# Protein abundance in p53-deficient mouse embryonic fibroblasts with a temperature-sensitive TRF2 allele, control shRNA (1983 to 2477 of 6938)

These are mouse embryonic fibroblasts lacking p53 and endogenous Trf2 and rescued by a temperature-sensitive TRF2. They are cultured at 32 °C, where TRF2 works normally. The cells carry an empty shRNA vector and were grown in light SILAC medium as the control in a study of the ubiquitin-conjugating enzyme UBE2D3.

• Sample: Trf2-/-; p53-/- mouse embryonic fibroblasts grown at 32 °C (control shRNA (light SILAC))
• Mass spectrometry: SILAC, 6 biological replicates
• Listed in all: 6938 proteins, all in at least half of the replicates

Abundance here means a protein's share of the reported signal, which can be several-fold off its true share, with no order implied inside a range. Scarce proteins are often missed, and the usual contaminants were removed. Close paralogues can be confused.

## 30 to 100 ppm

| symbol | name |
| --- | --- |
| 2200002D01Rik | RIKEN cDNA 2200002D01 gene |
| Aaas | Aladin |
| Aarsd1 | Alanyl-tRNA editing protein Aarsd1 |
| Aatf | Protein AATF |
| Abcb10 | ATP-binding cassette sub-family B member 10, mitochondrial |
| Abcf3 | ATP-binding cassette sub-family F member 3 |
| Abhd12 | Lysophosphatidylserine lipase ABHD12 |
| Abraxas2 | BRISC complex subunit Abraxas 2 |
| Acadsb | Short/branched chain specific acyl-CoA dehydrogenase, mitochondrial |
| Acbd3 | Golgi resident protein GCP60 |
| Acot13 | Acyl-coenzyme A thioesterase 13 |
| Acox1 | Peroxisomal acyl-coenzyme A oxidase 1 |
| Acsl3 | Fatty acid CoA ligase Acsl3 |
| Actr1b | Beta-centractin |
| Add3 | Gamma-adducin |
| Adprh | ADP-ribosylhydrolase ARH1 |
| Afg3l1 | Mitochondrial inner membrane m-AAA protease component AFG3L1 |
| Agfg1 | Arf-GAP domain and FG repeat-containing protein 1 |
| Agk | Acylglycerol kinase, mitochondrial |
| Ahnak2 |  |
| Akt1 | RAC-alpha serine/threonine-protein kinase |
| Alg5 | Dolichyl-phosphate beta-glucosyltransferase |
| Anapc2 | Anaphase-promoting complex subunit 2 |
| Anapc4 | Anaphase-promoting complex subunit 4 |
| Ank3 | Ankyrin-3 |
| Ano6 | Anoctamin-6 |
| Ap3m1 | AP-3 complex subunit mu-1 |
| Ap3s1 | AP-3 complex subunit sigma-1 |
| Apbb2 | Amyloid beta precursor protein binding family B member 2 |
| Apoo | MICOS complex subunit Mic26 |
| Apool | MICOS complex subunit Mic27 |
| Appl1 | DCC-interacting protein 13-alpha |
| Aqr | RNA helicase aquarius |
| Arf6 | ADP-ribosylation factor 6 |
| Arfgap3 | ADP-ribosylation factor GTPase-activating protein 3 |
| Arglu1 | Arginine and glutamate-rich protein 1 |
| Arhgef1 | Rho guanine nucleotide exchange factor 1 |
| Arhgef7 | Rho guanine nucleotide exchange factor 7 |
| Arid1a | AT-rich interactive domain-containing protein 1A |
| Arih1 | E3 ubiquitin-protein ligase ARIH1 |
| Arpc5l | Actin-related protein 2/3 complex subunit 5-like protein |
| Arsb | Arylsulfatase B |
| Ash2l | Set1/Ash2 histone methyltransferase complex subunit ASH2 |
| Aspscr1 | Tether containing UBX domain for GLUT4 |
| Atg7 | Ubiquitin-like modifier-activating enzyme ATG7 |
| Atl2 | Atlastin-2 |
| Atp5mk | ATP synthase F(0) complex subunit k, mitochondrial |
| Atp6v0a1 | V-type proton ATPase 116 kDa subunit a 1 |
| Babam1 | BRISC and BRCA1-A complex member 1 |
| Babam2 | BRISC and BRCA1-A complex member 2 |
| Bcat1 | Branched-chain-amino-acid aminotransferase, cytosolic |
| Bcat2 | Branched-chain-amino-acid aminotransferase, mitochondrial |
| Bccip | BRCA2 and CDKN1A-interacting protein |
| Bcl2l13 | Bcl-2-like protein 13 |
| Bicd2 | Protein bicaudal D homolog 2 |
| Bid | BH3-interacting domain death agonist |
| Bles03 | UPF0696 protein C11orf68 homolog |
| Bod1l | Biorientation of chromosomes in cell division protein 1-like 1 |
| Bola2 | BolA-like protein 2 |
| Bri3bp | BRI3-binding protein |
| Brk1 | Protein BRICK1 |
| Cacna2d1 | Voltage-dependent calcium channel subunit alpha-2/delta-1 |
| Camk1 | Calcium/calmodulin-dependent protein kinase type 1 |
| Capn6 | Calpain-6 |
| Casp8 | Caspase-8 |
| Ccdc124 | Coiled-coil domain-containing protein 124 |
| Ccdc22 | Coiled-coil domain-containing protein 22 |
| Ccdc88a | Girdin |
| Cd81 | CD81 antigen |
| Cdc73 | Parafibromin |
| Cdh2 | Cadherin-2 |
| Cdk2 | Cyclin-dependent kinase 2 |
| Cdkn2aip | CDKN2A-interacting protein |
| Chlsn | Cholesin |
| Chmp5 | Charged multivesicular body protein 5 |
| Chordc1 | Cysteine and histidine-rich domain-containing protein 1 |
| Chpf | Chondroitin sulfate synthase 2 |
| Chtop | Chromatin target of PRMT1 protein |
| Cip2a | Protein CIP2A |
| Clip2 | CAP-Gly domain-containing linker protein 2 |
| Cmtr1 | Cap-specific mRNA (nucleoside-2'-O-)-methyltransferase 1 |
| Cnot3 | CCR4-NOT transcription complex subunit 3 |
| Col6a2 | Collagen alpha-2(VI) chain |
| Commd3 | COMM domain-containing protein 3 |
| Copg2 | Coatomer subunit gamma-2 |
| Cox7c | Cytochrome c oxidase subunit 7C, mitochondrial |
| Cpe | Carboxypeptidase E |
| Cpsf2 | Cleavage and polyadenylation specificity factor subunit 2 |
| Cpsf3 | Cleavage and polyadenylation specificity factor subunit 3 |
| Crnkl1 | Crooked neck-like protein 1 |
| Cryz | Quinone oxidoreductase |
| Csnk1a1 | Casein kinase I isoform alpha |
| Cstf1 | Cleavage stimulation factor subunit 1 |
| Ctbp2 | C-terminal-binding protein 2 |
| Ctdp1 | RNA polymerase II subunit A C-terminal domain phosphatase |
| Ctr9 | RNA polymerase-associated protein CTR9 homolog |
| Cul7 | Cullin-7 |
| Cux1 | Homeobox protein cut-like 1 |
| Cwc15 | Spliceosome-associated protein CWC15 homolog |
| Cwc22 | Pre-mRNA-splicing factor CWC22 homolog |
| Cyb5b | Cytochrome b5 type B |
| Dcaf8 | DDB1- and CUL4-associated factor 8 |
| Dcakd | Dephospho-CoA kinase domain-containing protein |
| Dctn3 | Dynactin subunit 3 |
| Dcun1d1 | DCN1-like protein 1 |
| Ddt | D-dopachrome decarboxylase |
| Dennd10 | DENN domain-containing protein 10 |
| Denr | Density-regulated protein |
| Dhodh | Dihydroorotate dehydrogenase (quinone), mitochondrial |
| Dhps | Deoxyhypusine synthase |
| Dimt1 | Dimethyladenosine transferase |
| Dlg3 | Disks large homolog 3 |
| Dnaaf5 | Dynein axonemal assembly factor 5 |
| Dnajb4 | DnaJ homolog subfamily B member 4 |
| Dnajc11 | DnaJ homolog subfamily C member 11 |
| Dnajc5 | DnaJ homolog subfamily C member 5 |
| Dock1 | Dedicator of cytokinesis protein 1 |
| Dohh | Deoxyhypusine hydroxylase |
| Dpf2 | Zinc finger protein ubi-d4 |
| Dpm1 | Dolichol-phosphate mannosyltransferase subunit 1 |
| Dusp9 | Dual specificity protein phosphatase |
| Dvl2 | Segment polarity protein dishevelled homolog DVL-2 |
| Efhd2 | EF-hand domain-containing protein D2 |
| Efl1 | Elongation factor-like GTPase 1 |
| Eif2ak2 | Interferon-induced, double-stranded RNA-activated protein kinase |
| Eif2b2 | Translation initiation factor eIF2B subunit beta |
| Eif2b4 | Translation initiation factor eIF2B subunit delta |
| Eif4g3 | Eukaryotic translation initiation factor 4 gamma 3 |
| Elp3 | Elongator complex protein 3 |
| Elp4 | Elongator complex protein 4 |
| Emc8 | ER membrane protein complex subunit 8 |
| Eps8l2 | Epidermal growth factor receptor kinase substrate 8-like protein 2 |
| Eral1 | GTPase Era, mitochondrial |
| Erbin | Erbin |
| Etfdh | Electron transfer flavoprotein-ubiquinone oxidoreductase, mitochondrial |
| Ethe1 | Persulfide dioxygenase ETHE1, mitochondrial |
| Exosc2 | Exosome complex component RRP4 |
| Exosc5 | Exosome complex component RRP46 |
| Exosc6 | Exosome complex component MTR3 |
| Exosc7 | Exosome complex exonuclease RRP42 |
| Exosc8 | Exosome complex component RRP43 |
| Exosc9 | Exosome complex component RRP45 |
| Fads1 | Acyl-CoA (8-3)-desaturase |
| Fads2 | Acyl-CoA 6-desaturase |
| Fam107b | Protein FAM107B |
| Fam3c | Protein FAM3C |
| Fam50a | Protein FAM50A |
| Fbxo30 | F-box only protein 30 |
| Fcsk | L-fucose kinase |
| Fer | Tyrosine-protein kinase Fer |
| Flot1 | Flotillin-1 |
| Fnta | Protein farnesyltransferase/geranylgeranyltransferase type-1 subunit alpha |
| Fundc2 | FUN14 domain-containing protein 2 |
| Galk2 | N-acetylgalactosamine kinase |
| Gba1 | Lysosomal acid glucosylceramidase |
| Gcc2 | GRIP and coiled-coil domain-containing protein 2 |
| Gclc | Glutamate--cysteine ligase catalytic subunit |
| Gcsh | Glycine cleavage system H protein, mitochondrial |
| Get4 | Golgi to ER traffic protein 4 homolog |
| Gid8 | Glucose-induced degradation protein 8 homolog |
| Glipr2 | Golgi-associated plant pathogenesis-related protein 1 |
| Glrx5 | Glutaredoxin-related protein 5, mitochondrial |
| Glyr1 | Cytokine-like nuclear factor N-PAC |
| Gnai3 | Guanine nucleotide-binding protein G(i) subunit alpha-3 |
| Gnl2 | Nucleolar GTP-binding protein 2 |
| Gnpda1 | Glucosamine-6-phosphate deaminase 1 |
| Golim4 | Golgi integral membrane protein 4 |
| Gpt2 | Alanine aminotransferase 2 |
| Grsf1 | G-rich sequence factor 1 |
| Gys1 | Glycogen [starch] synthase, muscle |
| H1f10 | H1 histone family, member X |
| H3c2 | Histone H3.2 |
| Hbs1l | HBS1-like protein |
| Hdac6 | Protein deacetylase HDAC6 |
| Heatr5b | HEAT repeat-containing protein 5B |
| Hectd1 | E3 ubiquitin-protein ligase HECTD1 |
| Herc4 | Probable E3 ubiquitin-protein ligase HERC4 |
| Hexb | Beta-hexosaminidase subunit beta |
| Hgh1 | Protein HGH1 homolog |
| Hibadh | 3-hydroxyisobutyrate dehydrogenase, mitochondrial |
| Hibch | 3-hydroxyisobutyryl-CoA hydrolase, mitochondrial |
| Hint2 | Adenosine 5'-monophosphoramidase HINT2 |
| Hmbs | Porphobilinogen deaminase |
| Hsbp1 | Heat shock factor-binding protein 1 |
| Ifi211/Ifi205a | Interferon-activable protein 211 |
| Ifitm2 | Interferon-induced transmembrane protein 2 |
| Inppl1 | Phosphatidylinositol 3,4,5-trisphosphate 5-phosphatase 2 |
| Ints1 | Integrator complex subunit 1 |
| Ipo11 | Importin-11 |
| Ivd | Isovaleryl-CoA dehydrogenase, mitochondrial |
| Kank2 | KN motif and ankyrin repeat domain-containing protein 2 |
| Kdm1a | Lysine-specific histone demethylase 1A |
| Kdm3b | Lysine-specific demethylase 3B |
| Kif11 | Kinesin-like protein KIF11 |
| Kifbp | KIF-binding protein |
| Kras | GTPase KRas |
| Krr1 | KRR1 small subunit processome component homolog |
| Lactb2 | Endoribonuclease LACTB2 |
| Lamtor5 | Ragulator complex protein LAMTOR5 |
| Lancl2 | LanC-like protein 2 |
| Las1l | Ribosomal biogenesis protein LAS1L |
| Lig3 | DNA ligase 3 |
| Lox | Protein-lysine 6-oxidase |
| Lpcat2 | Lysophosphatidylcholine acyltransferase 2 |
| Lsg1 | Large subunit GTPase 1 homolog |
| Ltn1 | E3 ubiquitin-protein ligase listerin |
| Lypla1 | Acyl-protein thioesterase 1 |
| Lypla2 | Acyl-protein thioesterase 2 |
| Lztfl1 | Leucine zipper transcription factor-like protein 1 |
| Maged1 | Melanoma-associated antigen D1 |
| Map1lc3b | Microtubule-associated protein 1 light chain 3 beta |
| Map6 | Microtubule-associated protein 6 |
| Mavs | Mitochondrial antiviral-signaling protein |
| Mccc1 | Methylcrotonoyl-CoA carboxylase subunit alpha, mitochondrial |
| Mcmbp | Mini-chromosome maintenance complex-binding protein |
| Mcrip1 | Mapk-regulated corepressor-interacting protein 1 |
| Mdc1 | Mediator of DNA damage checkpoint protein 1 |
| Mecr | Enoyl-[acyl-carrier-protein] reductase, mitochondrial |
| Mesd | LRP chaperone MESD |
| Metap2 | Methionine aminopeptidase 2 |
| Mfap1b/Mfap1a | Microfibrillar-associated protein 1B |
| Mfge8 | Lactadherin |
| Mgst3 | Glutathione S-transferase 3, mitochondrial |
| Micu2 | Calcium uptake protein 2, mitochondrial |
| Mogs | Mannosyl-oligosaccharide glucosidase |
| Mospd2 | Motile sperm domain-containing protein 2 |
| Mphosph10 | U3 small nucleolar ribonucleoprotein protein MPP10 |
| Mpi | Mannose-6-phosphate isomerase |
| Mrps23 | Small ribosomal subunit protein mS23 |
| Mrps34 | Small ribosomal subunit protein mS34 |
| Mrps35 | Small ribosomal subunit protein mS35 |
| Mrps7 | Small ribosomal subunit protein uS7m |
| Mrps9 | Small ribosomal subunit protein uS9m |
| Mt1 | Metallothionein-1 |
| Mtch1 | Mitochondrial carrier homolog 1 |
| Mtor | Serine/threonine-protein kinase mTOR |
| Mvd | Diphosphomevalonate decarboxylase |
| Myo18a | Unconventional myosin-XVIIIa |
| Myo6 | Unconventional myosin-VI |
| Naga | Alpha-N-acetylgalactosaminidase |
| Napg | Gamma-soluble NSF attachment protein |
| Nbea | Neurobeachin |
| Ncoa5 | Nuclear receptor coactivator 5 |
| Ndufab1 | Acyl carrier protein, mitochondrial |
| Ndufs3 | NADH dehydrogenase [ubiquinone] iron-sulfur protein 3, mitochondrial |
| Ndufv2 | NADH dehydrogenase [ubiquinone] flavoprotein 2, mitochondrial |
| Nelfb | Negative elongation factor B |
| Nenf | Neudesin |
| Nfix | Nuclear factor 1 X-type |
| Nhlrc2 | NHL repeat-containing protein 2 |
| Nif3l1 | NIF3-like protein 1 |
| Nipbl | Nipped-B-like protein |
| Nle1 | Notchless protein homolog 1 |
| Nmd3 | 60S ribosomal export protein NMD3 |
| Nmral1 | NmrA-like family domain-containing protein 1 |
| Nob1 | RNA-binding protein NOB1 |
| Noc3l | Nucleolar complex protein 3 homolog |
| Noc4l | Nucleolar complex protein 4 homolog |
| Nop16 | Nucleolar protein 16 |
| Nptn | Neuroplastin |
| Nr2f2 | COUP transcription factor 2 |
| Ntmt1 | N-terminal Xaa-Pro-Lys N-methyltransferase 1 |
| Nubp1 | Cytosolic Fe-S cluster assembly factor NUBP1 |
| Nucb2 | Nucleobindin-2 |
| Nucks1 | Nuclear ubiquitous casein and cyclin-dependent kinase substrate 1 |
| Nudt5 | ADP-sugar pyrophosphatase |
| Nup188 | Nucleoporin NUP188 |
| Nup43 | Nucleoporin Nup43 |
| Nup88 | Nuclear pore complex protein Nup88 |
| Osbpl8 | Oxysterol-binding protein-related protein 8 |
| Oxr1 | Oxidation resistance protein 1 |
| P3h1 | Prolyl 3-hydroxylase 1 |
| P3h2 | Prolyl 3-hydroxylase 2 |
| Pacsin3 | Protein kinase C and casein kinase II substrate protein 3 |
| Paf1 | RNA polymerase II-associated factor 1 homolog |
| Paip1 | Polyadenylate-binding protein-interacting protein 1 |
| Pak1 | Serine/threonine-protein kinase PAK 1 |
| Pak1ip1 | p21-activated protein kinase-interacting protein 1 |
| Pbrm1 | Protein polybromo-1 |
| Pcid2 | PCI domain-containing protein 2 |
| Pcnp | PEST proteolytic signal-containing nuclear protein |
| Pcyt1a | Choline-phosphate cytidylyltransferase A |
| Pdcd10 | Programmed cell death protein 10 |
| Pdcd4 | Programmed cell death protein 4 |
| Pdcl3 | Phosducin-like protein 3 |
| Pdhx | Pyruvate dehydrogenase protein X component, mitochondrial |
| Pdia5 | Protein disulfide-isomerase A5 |
| Pdk3 | [Pyruvate dehydrogenase (acetyl-transferring)] kinase isozyme 3, mitochondrial |
| Pepd | Xaa-Pro dipeptidase |
| Phip | PH-interacting protein |
| Phldb1 | Pleckstrin homology-like domain family B member 1 |
| Pih1d1 | PIH1 domain-containing protein 1 |
| Plcd1 | 1-phosphatidylinositol 4,5-bisphosphate phosphodiesterase delta-1 |
| Plin2 | Perilipin-2 |
| Pnkp | Bifunctional polynucleotide phosphatase/kinase |
| Pola1 | DNA polymerase alpha catalytic subunit |
| Polr1a | DNA-directed RNA polymerase I subunit RPA1 |
| Polr1c | DNA-directed RNA polymerases I and III subunit RPAC1 |
| Polr2e | DNA-directed RNA polymerases I, II, and III subunit RPABC1 |
| Ppat | Amidophosphoribosyltransferase |
| Ppme1 | Protein phosphatase methylesterase 1 |
| Ppp1r14b | Protein phosphatase 1 regulatory subunit 14B |
| Ppp1r2 | Protein phosphatase inhibitor 2 |
| Ppp1r8 | Nuclear inhibitor of protein phosphatase 1 |
| Ppp2cb | Serine/threonine-protein phosphatase 2A catalytic subunit beta isoform |
| Ppp4r3b | Serine/threonine-protein phosphatase 4 regulatory subunit 3B |
| Ppp5c | Serine/threonine-protein phosphatase 5 |
| Ppp6c | Serine/threonine-protein phosphatase 6 catalytic subunit |
| Preb | Guanine nucleotide-exchange factor SEC12 |
| Prkab1 | 5'-AMP-activated protein kinase subunit beta-1 |
| Prkcd | Protein kinase C delta type |
| Prkci | Protein kinase C iota type |
| Prpf38a | Pre-mRNA-splicing factor 38A |
| Prpsap2 | Phosphoribosyl pyrophosphate synthase-associated protein 2 |
| Prrc1 | Protein PRRC1 |
| Prrc2b | Proline-rich coiled-coil 2B |
| Psmg1 | Proteasome assembly chaperone 1 |
| Pter | N-acetyltaurine hydrolase |
| Ptk2 | Focal adhesion kinase 1 |
| Ptpra | Receptor-type tyrosine-protein phosphatase alpha |
| Pum1 | Pumilio homolog 1 |
| Pus1 | Pseudouridylate synthase 1 homolog |
| Pycr1 | Pyrroline-5-carboxylate reductase 1, mitochondrial |
| Q6PIU9 | Uncharacterized protein FLJ45252 homolog |
| Q91V76 | Ester hydrolase C11orf54 homolog |
| Rab11fip1 | Rab11 family-interacting protein 1 |
| Rab3gap1 | Rab3 GTPase-activating protein catalytic subunit |
| Rab3gap2 | Rab3 GTPase-activating protein non-catalytic subunit |
| Rab5b | Ras-related protein Rab-5B |
| Rabep1 | Rab GTPase-binding effector protein 1 |
| Rap2c | Ras-related protein Rap-2c |
| Rbbp9 | Serine hydrolase RBBP9 |
| Rbm19 | Probable RNA-binding protein 19 |
| Rbm22 | Pre-mRNA-splicing factor RBM22 |
| Rbm27 | RNA-binding protein 27 |
| Rbms1 | RNA-binding motif, single-stranded-interacting protein 1 |
| Rcl1 | RNA 3'-terminal phosphate cyclase-like protein |
| Rer1 | Protein RER1 |
| Rexo2 | Oligoribonuclease, mitochondrial |
| Rfc3 | Replication factor C subunit 3 |
| Rhog | Rho-related GTP-binding protein RhoG |
| Rhot1 | Mitochondrial Rho GTPase 1 |
| Rin1 | Ras and Rab interactor 1 |
| Riox2 | Ribosomal oxygenase 2 |
| Rnf114 | E3 ubiquitin-protein ligase RNF114 |
| Rock1 | Rho-associated protein kinase 1 |
| Rock2 | Rho-associated protein kinase 2 |
| Rpa3 | Replication protein A 14 kDa subunit |
| Rpl7l1 | Large ribosomal subunit protein uL30-like 1 |
| Rpp30 | Ribonuclease P protein subunit p30 |
| Rps10 | Small ribosomal subunit protein eS10 |
| Rps29 | Small ribosomal subunit protein uS14 |
| Rps6kb1 | Ribosomal protein S6 kinase beta-1 |
| Rragc | Ras-related GTP-binding protein C |
| Rrp1b | Ribosomal RNA processing protein 1 homolog B |
| Rrp7a | Ribosomal RNA-processing protein 7 homolog A |
| Rrp9 | U3 small nucleolar RNA-interacting protein 2 |
| Rwdd1 | RWD domain-containing protein 1 |
| Scamp3 | Secretory carrier-associated membrane protein 3 |
| Scrib | Protein scribble homolog |
| Scyl2 | SCY1-like protein 2 |
| Sdad1 | Protein SDA1 homolog |
| Sec11a | Signal peptidase complex catalytic subunit SEC11A |
| Sec24a | SEC24 homolog A, COPII coat complex component |
| Sec62 | Translocation protein SEC62 |
| Septin10 | Septin-10 |
| Septin8 | Septin-8 |
| Sfr1 | Swi5-dependent recombination DNA repair protein 1 homolog |
| Sh3glb2 | Endophilin-B2 |
| Sin3a | Paired amphipathic helix protein Sin3a |
| Skic8 | Superkiller complex protein 8 |
| Slc16a1 | Monocarboxylate transporter 1 |
| Slc25a20 | Mitochondrial carnitine/acylcarnitine carrier protein |
| Sltm | SAFB-like transcription modulator |
| Smad4 | Mothers against decapentaplegic homolog 4 |
| Smarcd2 | SWI/SNF-related matrix-associated actin-dependent regulator of chromatin subfamily D member 2 |
| Smndc1 | Survival of motor neuron-related-splicing factor 30 |
| Smpd4 | Sphingomyelin phosphodiesterase 4 |
| Smyd5 | Protein-lysine N-trimethyltransferase SMYD5 |
| Soat1 | Sterol O-acyltransferase 1 |
| Spart | Spartin |
| Srp14 | Signal recognition particle 14 kDa protein |
| Srpk1 | SRSF protein kinase 1 |
| Srsf10 | Serine/arginine-rich splicing factor 10 |
| Ssbp1 | Single-stranded DNA-binding protein, mitochondrial |
| Stam | Signal transducing adapter molecule 1 |
| Stat5a | Signal transducer and activator of transcription 5A |
| Stat6 | Signal transducer and transcription activator 6 |
| Stom | Stomatin |
| Strn3 | Striatin-3 |
| Stt3b | Dolichyl-diphosphooligosaccharide--protein glycosyltransferase subunit STT3B |
| Stxbp1 | Syntaxin-binding protein 1 |
| Sumo1 | Small ubiquitin-related modifier 1 |
| Suox | Sulfite oxidase, mitochondrial |
| Supv3l1 | ATP-dependent RNA helicase SUPV3L1, mitochondrial |
| Swap70 | Switch-associated protein 70 |
| Tbc1d8b | TBC1 domain family member 8B |
| Tbcc | Tubulin-specific chaperone C |
| Tbce | Tubulin-specific chaperone E |
| Tbk1 | Serine/threonine-protein kinase TBK1 |
| Tbrg4 | FAST kinase domain-containing protein 4 |
| Tex10 | Testis-expressed protein 10 |
| Tfip11 | Tuftelin-interacting protein 11 |
| Thada | tRNA (32-2'-O)-methyltransferase regulator THADA |
| Thoc5 | THO complex subunit 5 homolog |
| Thumpd3 | tRNA (guanine(6)-N(2))-methyltransferase THUMP3 |
| Tmed4 | Transmembrane emp24 domain-containing protein 4 |
| Tmed5 | Transmembrane emp24 domain-containing protein 5 |
| Tmed7 | Transmembrane emp24 domain-containing protein 7 |
| Tmem165 | Putative divalent cation/proton antiporter TMEM165 |
| Tns3 | Tensin-3 |
| Tpp1 | Tripeptidyl-peptidase 1 |
| Tra2a | Transformer-2 protein homolog alpha |
| Tradd | Tumor necrosis factor receptor type 1-associated DEATH domain protein |
| Trim47 | E3 ubiquitin-protein ligase TRIM47 |
| Trio | Triple functional domain protein |
| Triobp | TRIO and F-actin-binding protein |
| Trip10 | Cdc42-interacting protein 4 |
| Trrap | Transformation/transcription domain-associated protein |
| Tubg1/Tubg2 | Tubulin gamma-1 chain |
| Twf2 | Twinfilin-2 |
| Tyms | Thymidylate synthase |
| Ube2e1 | Ubiquitin-conjugating enzyme E2 E1 |
| Ube2h | Ubiquitin-conjugating enzyme E2 H |
| Ube2v2 | Ubiquitin-conjugating enzyme E2 variant 2 |
| Ubfd1 | Ubiquitin domain-containing protein UBFD1 |
| Ublcp1 | Ubiquitin-like domain-containing CTD phosphatase 1 |
| Ubr2 | E3 ubiquitin-protein ligase UBR2 |
| Ubxn4 | UBX domain-containing protein 4 |
| Ufl1 | E3 UFM1-protein ligase 1 |
| Uqcr10 | Cytochrome b-c1 complex subunit 9 |
| Uqcrq | Cytochrome b-c1 complex subunit 8 |
| Urod | Uroporphyrinogen decarboxylase |
| Usp8 | Ubiquitin carboxyl-terminal hydrolase 8 |
| Utp3 | Something about silencing protein 10 |
| Vmp1 | Vacuole membrane protein 1 |
| Vps25 | Vacuolar protein-sorting-associated protein 25 |
| Vps28 | Vacuolar protein sorting-associated protein 28 homolog |
| Vps35l | VPS35 endosomal protein-sorting factor-like |
| Vps36 | Vacuolar protein-sorting-associated protein 36 |
| Vrk1 | Serine/threonine-protein kinase VRK1 |
| Vwa8 | von Willebrand factor A domain-containing protein 8 |
| Wapl | Wings apart-like protein homolog |
| Washc1 | WASH complex subunit 1 |
| Wdhd1 | WD repeat and HMG-box DNA-binding protein 1 |
| Wdr18 | WD repeat-containing protein 18 |
| Wiz | Protein Wiz |
| Wnk1 | Serine/threonine-protein kinase WNK1 |
| Wwc2 | Protein WWC2 |
| Zc3h4 | Zinc finger CCCH domain-containing protein 4 |
| Zc3hc1 | Zinc finger C3HC-type protein 1 |
| Znf326 | DBIRD complex subunit ZNF326 |
| Zw10 | Centromere/kinetochore protein zw10 homolog |
| Zwint | Outer kinetochore KNL1 complex subunit ZWINT |

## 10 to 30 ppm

| gene | protein name |
| --- | --- |
| Acbd5 | Acyl-CoA-binding domain-containing protein 5 |
| Anapc5 | Anaphase-promoting complex subunit 5 |
| Arhgap10 | Rho GTPase-activating protein 10 |
| Cbfb | Core-binding factor subunit beta |
| Cdk9 | Cyclin-dependent kinase 9 |
| Coasy | Bifunctional coenzyme A synthase |
| Cotl1 | Coactosin-like protein |
| Creld2 | Protein disulfide isomerase Creld2 |
| Dap | Death-associated protein 1 |
| Dera | Deoxyribose-phosphate aldolase |
| Dnajc9 | DnaJ homolog subfamily C member 9 |
| Eps15 | Epidermal growth factor receptor substrate 15 |
| Exoc2 | Exocyst complex component 2 |
| Exosc4 | Exosome complex component RRP41 |
| Gja1 | Gap junction alpha-1 protein |
| Med23 | Mediator of RNA polymerase II transcription subunit 23 |
| Ndrg3 | Protein NDRG3 |
| Ndufa13 | NADH dehydrogenase [ubiquinone] 1 alpha subcomplex subunit 13 |
| Ndufb10 | NADH dehydrogenase [ubiquinone] 1 beta subcomplex subunit 10 |
| Nsa2 | Ribosome biogenesis protein NSA2 homolog |
| Piezo1 | Piezo-type mechanosensitive ion channel component 1 |
| Plcb3 | 1-phosphatidylinositol 4,5-bisphosphate phosphodiesterase beta-3 |
| Ppih | Peptidyl-prolyl cis-trans isomerase H |
| Ptpn12 | Tyrosine-protein phosphatase non-receptor type 12 |
| Racgap1 | Rac GTPase-activating protein 1 |
| Rbfox2 | RNA binding protein fox-1 homolog 2 |
| Rbm10 | RNA-binding protein 10 |
| Ripk1 | Receptor-interacting serine/threonine-protein kinase 1 |
| Sbno1 | Protein strawberry notch homolog 1 |
| Scaf11 | SR-related CTD-associated factor 11 |
| Sorbs2 | Sorbin and SH3 domain-containing protein 2 |
| Spag7 | Sperm-associated antigen 7 |
| Srp19 | Signal recognition particle 19 kDa protein |
| Stk39 | STE20/SPS1-related proline-alanine-rich protein kinase |
| Ston1 | Stonin-1 |
| Sycp1 | Synaptonemal complex protein 1 |
| Ttc1 | Tetratricopeptide repeat protein 1 |
| Tubgcp2 | Gamma-tubulin complex component 2 |
| Uap1 | UDP-N-acetylhexosamine pyrophosphorylase |
| Vamp7 | Vesicle-associated membrane protein 7 |
| Wdr82 | WD repeat-containing protein 82 |